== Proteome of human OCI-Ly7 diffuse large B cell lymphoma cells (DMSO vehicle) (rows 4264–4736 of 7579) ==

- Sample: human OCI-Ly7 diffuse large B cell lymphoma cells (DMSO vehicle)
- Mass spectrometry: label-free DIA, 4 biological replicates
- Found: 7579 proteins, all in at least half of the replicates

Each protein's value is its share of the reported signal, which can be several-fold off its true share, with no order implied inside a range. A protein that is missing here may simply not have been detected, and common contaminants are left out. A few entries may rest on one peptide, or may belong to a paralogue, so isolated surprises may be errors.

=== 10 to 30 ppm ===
gene name	protein
ABCB10	ATP-binding cassette sub-family B member 10, mitochondrial
ABCC1	Multidrug resistance-associated protein 1
ABHD12	Lysophosphatidylserine lipase ABHD12
ABL2/ABL1	Tyrosine-protein kinase ABL2
ABRAXAS1	BRCA1-A complex subunit Abraxas 1
ABRAXAS2	BRISC complex subunit Abraxas 2
ACBD6	Acyl-CoA-binding domain-containing protein 6
AFG2B	ATPase family gene 2 protein homolog B
AGAP2	Arf-GAP with GTPase, ANK repeat and PH domain-containing protein 2
AGPAT5	1-acyl-sn-glycerol-3-phosphate acyltransferase epsilon
AGTRAP	Type-1 angiotensin II receptor-associated protein
AICDA	Single-stranded DNA cytosine deaminase
ALDH4A1	Delta-1-pyrroline-5-carboxylate dehydrogenase, mitochondrial
ALG2	Alpha-1,3/1,6-mannosyltransferase ALG2
ALG6	Dolichyl pyrophosphate Man9GlcNAc2 alpha-1,3-glucosyltransferase
ALKBH1	Nucleic acid dioxygenase ALKBH1
ANKH	Mineralization regulator ANKH
ANKLE2	Ankyrin repeat and LEM domain-containing protein 2
ANKRD13A	Ankyrin repeat domain-containing protein 13A
ANKZF1	tRNA endonuclease ANKZF1
ANTKMT	Adenine nucleotide translocase lysine N-methyltransferase
APOBEC3G	DNA dC->dU-editing enzyme APOBEC-3G
ARB2A	Cotranscriptional regulator ARB2A
ARHGAP12	Rho GTPase-activating protein 12
ARHGAP19	Rho GTPase-activating protein 19
ARID4A	AT-rich interactive domain-containing protein 4A
ASAH1	Acid ceramidase
ATG4B	Cysteine protease ATG4B
ATXN3	Ataxin-3
BCR/ABR	Breakpoint cluster region protein
BET1L	BET1-like protein
BORCS5	BLOC-1-related complex subunit 5
BPGM	Bisphosphoglycerate mutase
BRCA1	Breast cancer type 1 susceptibility protein
BRD7	Bromodomain-containing protein 7
BTBD2/BTBD1	BTB/POZ domain-containing protein 2
C3	Complement C3
CABIN1	Calcineurin-binding protein cabin-1
CAMK2G/CAMK2B	Calcium/calmodulin-dependent protein kinase type II subunit gamma
CAPG	Macrophage-capping protein
CAPN7	Calpain-7
CARMIL2	Capping protein, Arp2/3 and myosin-I linker protein 2
CARNMT1	Carnosine N-methyltransferase
CBLL1	E3 ubiquitin-protein ligase Hakai
CC2D1B	Coiled-coil and C2 domain-containing protein 1B
CCDC174	Coiled-coil domain-containing protein 174
CCDC59	Thyroid transcription factor 1-associated protein 26
CCDC9	Coiled-coil domain-containing protein 9
CDC45	Cell division control protein 45 homolog
CDK13/CDK12	Cyclin-dependent kinase 13
CDKAL1	Threonylcarbamoyladenosine tRNA methylthiotransferase
CDKN2C	Cyclin-dependent kinase 4 inhibitor C
CDS2	Phosphatidate cytidylyltransferase 2
CENPI	Centromere protein I
CENPM	Centromere protein M
CENPU	Centromere protein U
CEP44	Centrosomal protein of 44 kDa
CEPT1	Choline/ethanolaminephosphotransferase 1
CHCHD1	Small ribosomal subunit protein mS37
CHMP3	Charged multivesicular body protein 3
CLK3	Dual specificity protein kinase CLK3
CMIP	C-Maf-inducing protein
COA7	Cytochrome c oxidase assembly factor 7
COG1	Conserved oligomeric Golgi complex subunit 1
COG3	Conserved oligomeric Golgi complex subunit 3
COQ7	NADPH-dependent 3-demethoxyubiquinone 3-hydroxylase, mitochondrial
CSNK1G1/CSNK1G3/CSNK1G2	Casein kinase I isoform gamma-1
CYFIP1	Cytoplasmic FMR1-interacting protein 1
DAAM1	Disheveled-associated activator of morphogenesis 1
DCAF11	DDB1- and CUL4-associated factor 11
DCUN1D5	DCN1-like protein 5
DESI1	Desumoylating isopeptidase 1
DHRS7	Dehydrogenase/reductase SDR family member 7
DHRS7B	Dehydrogenase/reductase SDR family member 7B
DHX33	ATP-dependent RNA helicase DHX33
DHX57	Putative ATP-dependent RNA helicase DHX57
DNAJC3	DnaJ homolog subfamily C member 3
DNM3	Dynamin-3
DOCK11	Dedicator of cytokinesis protein 11
DTD1	D-aminoacyl-tRNA deacylase 1
DYNLT3	Dynein light chain Tctex-type 3
DYRK1A/DYRK2/DYRK1B	Dual specificity tyrosine-phosphorylation-regulated kinase 1A
EAF2	ELL-associated factor 2
EIF2AK3	Eukaryotic translation initiation factor 2-alpha kinase 3
ELL3	RNA polymerase II elongation factor ELL3
ERBIN	Erbin
ERCC3	General transcription and DNA repair factor IIH helicase/translocase subunit XPB
ERCC4	DNA repair endonuclease XPF
ERMP1	Endoplasmic reticulum metallopeptidase 1
ESYT2	Extended synaptotagmin-2
ETNK1	Ethanolamine kinase 1
FAS	Tumor necrosis factor receptor superfamily member 6
FCF1	rRNA-processing protein FCF1 homolog
FIBP	Acidic fibroblast growth factor intracellular-binding protein
FIRRM	FIGNL1-interacting regulator of recombination and mitosis
FUNDC1	FUN14 domain-containing protein 1
FZR1	Fizzy-related protein homolog
GGA3	ADP-ribosylation factor-binding protein GGA3
GLTP	Glycolipid transfer protein
GNB2	Guanine nucleotide-binding protein G(I)/G(S)/G(T) subunit beta-2
GNPAT	Dihydroxyacetone phosphate acyltransferase
GOLGA5	Golgin subfamily A member 5
GOLGA7	Golgin subfamily A member 7
GOSR2	Golgi SNAP receptor complex member 2
GPR107	Protein GPR107
GTPBP6	Putative GTP-binding protein 6
HAUS3	HAUS augmin-like complex subunit 3
HECTD1	E3 ubiquitin-protein ligase HECTD1
HEMGN	Hemogen
HIF1AN	Hypoxia-inducible factor 1-alpha inhibitor
HLA-DMA	HLA class II histocompatibility antigen, DM alpha chain
HMGCR	3-hydroxy-3-methylglutaryl-coenzyme A reductase
HSDL1	Inactive hydroxysteroid dehydrogenase-like protein 1
HSPA2	Heat shock-related 70 kDa protein 2
HVCN1	Voltage-gated hydrogen channel 1
IL7R	Interleukin-7 receptor subunit alpha
INF2	Inverted formin-2
ING4	Inhibitor of growth protein 4
INTS10	Integrator complex subunit 10
INTS2	Integrator complex subunit 2
INTS5	Integrator complex subunit 5
IRF2BP1	Interferon regulatory factor 2-binding protein 1
ISCU	Iron-sulfur cluster assembly enzyme ISCU
JMJD1C	Probable JmjC domain-containing histone demethylation protein 2C
KCTD5	BTB/POZ domain-containing protein KCTD5
KIF3B	Kinesin-like protein KIF3B
LDAH	Lipid droplet-associated hydrolase
LENG8	Leukocyte receptor cluster member 8
LIN54	Protein lin-54 homolog
LIPT2	Octanoyl-[acyl-carrier-protein]:protein N-octanoyltransferase LIPT2, mitochondrial
LMNA	Prelamin-A/C
LPCAT3	Lysophospholipid acyltransferase 5
LPP	Lipoma-preferred partner
LRP10	Low-density lipoprotein receptor-related protein 10
LRP4	Low-density lipoprotein receptor-related protein 4
LRRC8A	Volume-regulated anion channel subunit LRRC8A
LRRFIP2	Leucine-rich repeat flightless-interacting protein 2
LUC7L3	Luc7-like protein 3
MAFG	Transcription factor MafG
MCUR1	Mitochondrial calcium uniporter regulator 1
MED14	Mediator of RNA polymerase II transcription subunit 14
MFSD11	UNC93-like protein MFSD11
MIER3	Mesoderm induction early response protein 3
MIS12	Protein MIS12 homolog
MLST8	Target of rapamycin complex subunit LST8
MPDU1	Mannose-P-dolichol utilization defect 1 protein
MRPS10	Small ribosomal subunit protein uS10m
MRPS18C	Small ribosomal subunit protein bS18m
MTCL2	Microtubule cross-linking factor 2
MTG1	Mitochondrial ribosome-associated GTPase 1
MTM1	Myotubularin
MTMR12	Myotubularin-related protein 12
MTO1	5-taurinomethyluridine-[tRNA] synthase subunit MTO1, mitochondrial
MTRES1	Mitochondrial transcription rescue factor 1
N4BP1	NEDD4-binding protein 1
NAA40	N-alpha-acetyltransferase 40
NACA4P	Putative nascent polypeptide-associated complex subunit alpha-like protein
NAV1	Neuron navigator 1
NBAS	NBAS subunit of NRZ tethering complex
NDOR1	NADPH-dependent diflavin oxidoreductase 1
NEK1	Serine/threonine-protein kinase Nek1
NEPRO	Nucleolus and neural progenitor protein
NFATC2IP	NFATC2-interacting protein
NISCH	Nischarin
NKAPD1	Uncharacterized protein NKAPD1
NLRP11	NACHT, LRR and PYD domains-containing protein 11
NR3C1	Glucocorticoid receptor
NRM	Nurim
NSMCE2	E3 SUMO-protein ligase NSE2
NSMCE4A	Non-structural maintenance of chromosomes element 4 homolog A
NSUN6	tRNA (cytosine(72)-C(5))-methyltransferase NSUN6
NT5C	5'(3')-deoxyribonucleotidase, cytosolic type
ODR4	Protein odr-4 homolog
OSBPL8	Oxysterol-binding protein-related protein 8
PCBD2	Pterin-4-alpha-carbinolamine dehydratase 2
PCGF6	Polycomb group RING finger protein 6
PDSS2	All trans-polyprenyl-diphosphate synthase PDSS2
PEA15	Astrocytic phosphoprotein PEA-15
PEX19	Peroxisomal biogenesis factor 19
PHYHD1	Phytanoyl-CoA dioxygenase domain-containing protein 1
PIAS4	E3 SUMO-protein ligase PIAS4
PIK3CD	Phosphatidylinositol 4,5-bisphosphate 3-kinase catalytic subunit delta isoform
PIP4K2A	Phosphatidylinositol 5-phosphate 4-kinase type-2 alpha
PNPLA6	Patatin-like phospholipase domain-containing protein 6
PPIG	Peptidyl-prolyl cis-trans isomerase G
PPP1R11	E3 ubiquitin-protein ligase PPP1R11
PPP1R13L	RelA-associated inhibitor
PPP4C	Serine/threonine-protein phosphatase 4 catalytic subunit
PRELID3B	PRELI domain containing protein 3B
PRMT7	Protein arginine N-methyltransferase 7
PUS7	Pseudouridylate synthase 7 homolog
PYGB	Glycogen phosphorylase, brain form
QSER1	Glutamine and serine-rich protein 1
RAB22A	Ras-related protein Rab-22A
RAB24	Ras-related protein Rab-24
RAMAC/RAMACL	RNA guanine-N7 methyltransferase activating subunit
RARS2	Probable arginine--tRNA ligase, mitochondrial
RASSF6	Ras association domain-containing protein 6
RBM4B	RNA-binding protein 4B
RBMS1	RNA-binding motif, single-stranded-interacting protein 1
RBMXL1	RNA binding motif protein, X-linked-like-1
RCCD1	RCC1 domain-containing protein 1
RCN2	Reticulocalbin-2
REEP3	Receptor expression-enhancing protein 3
RETSAT	All-trans-retinol 13,14-reductase
RFX5	DNA-binding protein RFX5
RGS3	Regulator of G-protein signaling 3
RIOX1	Ribosomal oxygenase 1
RIPK1	Receptor-interacting serine/threonine-protein kinase 1
RNASEH1	Ribonuclease H1
RNASEL	2-5A-dependent ribonuclease
RNF169	E3 ubiquitin-protein ligase RNF169
RNF213	E3 ubiquitin-protein ligase RNF213
RNPEP	Aminopeptidase B
RPL26L1	Ribosomal protein uL24-like
RSL24D1	Probable ribosome biogenesis protein RLP24
RSRC1	Serine/Arginine-related protein 53
RTN2	Reticulon-2
RUNX1	Runt-related transcription factor 1
RWDD4	RWD domain-containing protein 4
SARS2	Serine--tRNA ligase, mitochondrial
SBF1	Myotubularin-related protein 5
SETD2	Histone-lysine N-methyltransferase SETD2
SETDB1	Histone-lysine N-methyltransferase SETDB1
SETX	Probable helicase senataxin
SGPL1	Sphingosine-1-phosphate lyase 1
SH2B2	SH2B adapter protein 2
SIRT1	NAD-dependent protein deacetylase sirtuin-1
SLC20A1	Sodium-dependent phosphate transporter 1
SLC25A17	Peroxisomal membrane protein PMP34
SLC33A1	Acetyl-coenzyme A transporter 1
SLC4A7	Sodium bicarbonate cotransporter 3
SLC52A2	Solute carrier family 52, riboflavin transporter, member 2
SLMAP	Sarcolemmal membrane-associated protein
SMTN	Smoothelin
SOS1	Son of sevenless homolog 1
SPATS2	Spermatogenesis-associated serine-rich protein 2
SPEN	Msx2-interacting protein
SPPL2A	Signal peptide peptidase-like 2A
SPTY2D1	Protein SPT2 homolog
SRGAP2	SLIT-ROBO Rho GTPase-activating protein 2
STS	Steryl-sulfatase
STX16	Syntaxin-16
SUDS3	Sin3 histone deacetylase corepressor complex component SDS3
SUN1	SUN domain-containing protein 1
SUV39H1	Histone-lysine N-methyltransferase SUV39H1
TBC1D10B	TBC1 domain family member 10B
TBC1D24	TBC1 domain family member 24
TCP11L1	T-complex protein 11-like protein 1
TFB1M	Dimethyladenosine transferase 1, mitochondrial
TFB2M	Dimethyladenosine transferase 2, mitochondrial
TGFBR2	TGF-beta receptor type-2
TGIF2	Homeobox protein TGIF2
THADA	tRNA (32-2'-O)-methyltransferase regulator THADA
THAP12	52 kDa repressor of the inhibitor of the protein kinase
TIFA	TRAF-interacting protein with FHA domain-containing protein A
TIMM17B	Mitochondrial import inner membrane translocase subunit Tim17-B
TLE4	Transducin-like enhancer protein 4
TMEM131L	Transmembrane protein 131-like
TMEM9B	Transmembrane protein 9B
TNIP1	TNFAIP3-interacting protein 1
TONSL	Tonsoku-like protein
TRAF3IP3	TRAF3-interacting JNK-activating modulator
TRAPPC12	Trafficking protein particle complex subunit 12
TRIM26	Tripartite motif-containing protein 26
TRIM41	E3 ubiquitin-protein ligase TRIM41
TRIO	Triple functional domain protein
TRIP12	E3 ubiquitin-protein ligase TRIP12
TRPT1	tRNA 2'-phosphotransferase 1
TSC2	Tuberin
TTC5	Tetratricopeptide repeat protein 5
UBASH3B	Ubiquitin-associated and SH3 domain-containing protein B
UBE2D1/UBE2D4	Ubiquitin-conjugating enzyme E2 D1
UFSP2	Ufm1-specific protease 2
UNC119B	Protein unc-119 homolog B
UPRT	Uracil phosphoribosyltransferase homolog
USP8	Ubiquitin carboxyl-terminal hydrolase 8
VIM	Vimentin
VPS72	Vacuolar protein sorting-associated protein 72 homolog
WARS2	Tryptophan--tRNA ligase, mitochondrial
WASH6P/WASH3P/WASH2P	WAS protein family homolog 6
WDFY4	WD repeat- and FYVE domain-containing protein 4
WDR24	GATOR2 complex protein WDR24
WFS1	Wolframin
WRN	Bifunctional 3'-5' exonuclease/ATP-dependent helicase WRN
ZFP62	Zinc finger protein 62 homolog
ZFYVE19	Abscission/NoCut checkpoint regulator
ZNF330	Zinc finger protein 330
ZNF346	Zinc finger protein 346
ZNF362/ZNF384	Zinc finger protein 362
ZNF512	Zinc finger protein 512
ZNF691	Zinc finger protein 691

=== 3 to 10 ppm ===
gene	name
ACTR1B	Beta-centractin
ALCAM	CD166 antigen
AMFR	E3 ubiquitin-protein ligase AMFR
ARID4B	AT-rich interactive domain-containing protein 4B
ATP6AP2	Renin receptor
ATXN7L3B	Ataxin-7-like protein 3B
B4GALT3	Beta-1,4-galactosyltransferase 3
BAD	Bcl2-associated agonist of cell death
BAG4	BAG family molecular chaperone regulator 4
BECN1	Beclin-1
C16orf87	UPF0547 protein C16orf87
C19orf47	Uncharacterized protein C19orf47
C2CD5	C2 domain-containing protein 5
C2orf76	UPF0538 protein C2orf76
CACTIN	Splicing factor Cactin
CARD6	Caspase recruitment domain-containing protein 6
CBX4	E3 SUMO-protein ligase CBX4
CCNH	Cyclin-H
CCNL1	Cyclin-L1
CD19	B-lymphocyte antigen CD19
CD86	T-lymphocyte activation antigen CD86
CDC7	Cell division cycle 7-related protein kinase
CDCA3	Cell division cycle-associated protein 3
CENPE	Centromere-associated protein E
CGN	Cingulin
CHMP6	Charged multivesicular body protein 6
CHTF8	Chromosome transmission fidelity protein 8 homolog
CIAO2B	Cytosolic iron-sulfur assembly component 2B
CLIP1	CAP-Gly domain-containing linker protein 1
CNNM3	Metal transporter CNNM3
COMMD1	COMM domain-containing protein 1
COMMD8	COMM domain-containing protein 8
COX14	Cytochrome c oxidase assembly protein COX14
COX18	Cytochrome c oxidase assembly protein COX18, mitochondrial
CPSF4	Cleavage and polyadenylation specificity factor subunit 4
CRELD2	Protein disulfide isomerase CRELD2
CRTC1	CREB-regulated transcription coactivator 1
CTU1	Cytoplasmic tRNA 2-thiolation protein 1
CYB561D2	Transmembrane reductase CYB561D2
CYSTM1	Cysteine-rich and transmembrane domain-containing protein 1
DDX31	ATP-dependent DNA helicase DDX31
DERL2/DERL3	Derlin-2
DIAPH3	Protein diaphanous homolog 3
DICER1	Endoribonuclease Dicer
DMAC2L	ATP synthase subunit s, mitochondrial
DMD	Dystrophin
EAF1	ELL-associated factor 1
ECHDC1	Ethylmalonyl-CoA decarboxylase
EIF4G3	Eukaryotic translation initiation factor 4 gamma 3
EMC10	ER membrane protein complex subunit 10
ERCC5	DNA excision repair protein ERCC-5
ETFDH	Electron transfer flavoprotein-ubiquinone oxidoreductase, mitochondrial
FAM120B	Constitutive coactivator of peroxisome proliferator-activated receptor gamma
FAM76A	Protein FAM76A
FBXO38	F-box only protein 38
FHOD1	FH1/FH2 domain-containing protein 1
FRYL	Protein furry homolog-like
GET1	Guided entry of tail-anchored proteins factor 1
GPM6A	Neuronal membrane glycoprotein M6-a
GTF2H3	General transcription factor IIH subunit 3
HAUS4	HAUS augmin-like complex subunit 4
HAUS6	HAUS augmin-like complex subunit 6
HDDC3	Guanosine-3',5'-bis(diphosphate) 3'-pyrophosphohydrolase MESH1
HIGD2A	HIG1 domain family member 2A, mitochondrial
HMG20B	SWI/SNF-related matrix-associated actin-dependent regulator of chromatin subfamily E member 1-related
HNRNPLL	Heterogeneous nuclear ribonucleoprotein L-like
HTRA2	Serine protease HTRA2, mitochondrial
IKBKB	Inhibitor of nuclear factor kappa-B kinase subunit beta
ILRUN	Protein ILRUN
ING3	Inhibitor of growth protein 3
INO80E	INO80 complex subunit E
INPPL1	Phosphatidylinositol 3,4,5-trisphosphate 5-phosphatase 2
INTS14	Integrator complex subunit 14
ISCA1	Iron-sulfur cluster assembly 1 homolog, mitochondrial
KBTBD8	Kelch repeat and BTB domain-containing protein 8
KCT2	Keratinocyte-associated transmembrane protein 2
KIF14	Kinesin-like protein KIF14
KIF3A/KIF3B	Kinesin-like protein KIF3A
KMT2B	Histone-lysine N-methyltransferase 2B
L3MBTL2	Lethal(3)malignant brain tumor-like protein 2
LGALS1	Galectin-1
LIMS1	LIM and senescent cell antigen-like-containing domain protein 1
LIPE	Hormone-sensitive lipase
LRCH1	Leucine-rich repeat and calponin homology domain-containing protein 1
LRRC42	Leucine-rich repeat-containing protein 42
LRWD1	Leucine-rich repeat and WD repeat-containing protein 1
MAP3K20	Mitogen-activated protein kinase kinase kinase 20
MBD1	Methyl-CpG-binding domain protein 1
MCL1	Induced myeloid leukemia cell differentiation protein Mcl-1
MED16	Mediator of RNA polymerase II transcription subunit 16
METTL2A/METTL2B	tRNA N(3)-cytidine methyltransferase METTL2A
MNAT1	CDK-activating kinase assembly factor MAT1
MNT	Max-binding protein MNT
MPV17L2	Mpv17-like protein 2
MRPL30	Large ribosomal subunit protein uL30m
MSMO1	Methylsterol monooxygenase 1
MTERF1	Transcription termination factor 1, mitochondrial
MTIF3	Translation initiation factor IF-3, mitochondrial
MTMR9	Myotubularin-related protein 9
MTX3	Metaxin-3
NAT1	Arylamine N-acetyltransferase 1
NBR1	Next to BRCA1 gene 1 protein
NCOA7	Nuclear receptor coactivator 7
NECTIN1	Nectin-1
NEDD1	Protein NEDD1
NFRKB	Nuclear factor related to kappa-B-binding protein
NKAP/NKAPL	NF-kappa-B-activating protein
NKTR	NK-tumor recognition protein
NPAT	Protein NPAT
NSD3	Histone-lysine N-methyltransferase NSD3
OTUD5	OTU domain-containing protein 5
PANK2/PANK3	Pantothenate kinase 2, mitochondrial
PEX1	Peroxisomal ATPase PEX1
PEX5	Peroxisomal targeting signal 1 receptor
PGS1	CDP-diacylglycerol--glycerol-3-phosphate 3-phosphatidyltransferase, mitochondrial
PHF23	PHD finger protein 23
PI4KA	Phosphatidylinositol 4-kinase alpha
PIGS	GPI-anchor transamidase component PIGS
PIK3C2A	Phosphatidylinositol 4-phosphate 3-kinase C2 domain-containing subunit alpha
PISD	Phosphatidylserine decarboxylase proenzyme, mitochondrial
PJA2	E3 ubiquitin-protein ligase Praja-2
PLCB1	1-phosphatidylinositol 4,5-bisphosphate phosphodiesterase beta-1
PLSCR3	Phospholipid scramblase 3
PM20D2	Xaa-Arg dipeptidase
POFUT2	GDP-fucose protein O-fucosyltransferase 2
POLE4	DNA polymerase epsilon subunit 4
POLG	DNA polymerase subunit gamma-1
PPP2R5A	Serine/threonine-protein phosphatase 2A 56 kDa regulatory subunit alpha isoform
PPP6R2	Serine/threonine-protein phosphatase 6 regulatory subunit 2
PRR11	Proline-rich protein 11
PTGR2	Prostaglandin reductase 2
RABAC1	Prenylated Rab acceptor protein 1
RAD17	Cell cycle checkpoint protein RAD17
RALGPS2	Ras-specific guanine nucleotide-releasing factor RalGPS2
RBPJ	Recombining binding protein suppressor of hairless
RFXAP	Regulatory factor X-associated protein
RGS13	Regulator of G-protein signaling 13
RICTOR	Rapamycin-insensitive companion of mTOR
RNF167	E3 ubiquitin-protein ligase RNF167
RPTOR	Regulatory-associated protein of mTOR
RSRC2	Arginine/serine-rich coiled-coil protein 2
SGTB	Small glutamine-rich tetratricopeptide repeat-containing protein beta
SHKBP1	SH3KBP1-binding protein 1
SLC27A4	Long-chain fatty acid transport protein 4
SLC31A1	High affinity copper uptake protein 1
SMARCAL1	SWI/SNF-related matrix-associated actin-dependent regulator of chromatin subfamily A-like protein 1
SP110	Sp110 nuclear body protein
SPECC1L	Cytospin-A
STX6	Syntaxin-6
TACC1	Transforming acidic coiled-coil-containing protein 1
TAF8	Transcription initiation factor TFIID subunit 8
TAMM41	Phosphatidate cytidylyltransferase, mitochondrial
TASOR2	Protein TASOR 2
TMEM256	Transmembrane protein 256
TMEM259	Membralin
TNFRSF10A	Tumor necrosis factor receptor superfamily member 10A
TRIM65	E3 ubiquitin-protein ligase TRIM65
TSEN34	tRNA-splicing endonuclease subunit Sen34
TSPO	Translocator protein
TSR2	Pre-rRNA-processing protein TSR2 homolog
TUBGCP3	Gamma-tubulin complex component 3
TUSC2	Tumor suppressor candidate 2
TXNDC15	Thioredoxin domain-containing protein 15
UBAC2	Ubiquitin-associated domain-containing protein 2
UBR2	E3 ubiquitin-protein ligase UBR2
UNK	RING finger protein unkempt homolog
USP4	Ubiquitin carboxyl-terminal hydrolase 4
VMA12	Vacuolar ATPase assembly protein VMA12
VPS50	Syndetin
WDFY1	WD repeat and FYVE domain-containing protein 1
WDR45B	WD repeat domain phosphoinositide-interacting protein 3
XPC	DNA repair protein complementing XP-C cells
YIF1B	Protein YIF1B
YOD1	Ubiquitin thioesterase OTU1
ZBTB11	Zinc finger and BTB domain-containing protein 11
ZDHHC20	Palmitoyltransferase ZDHHC20
ZFC3H1	Zinc finger C3H1 domain-containing protein
ZNF253/ZNF195/ZNF480/…	Zinc finger protein 253
ZNF296	Zinc finger protein 296
ZNF430/ZNF100/ZNF737	Zinc finger protein 430
ZNF593	Zinc finger protein 593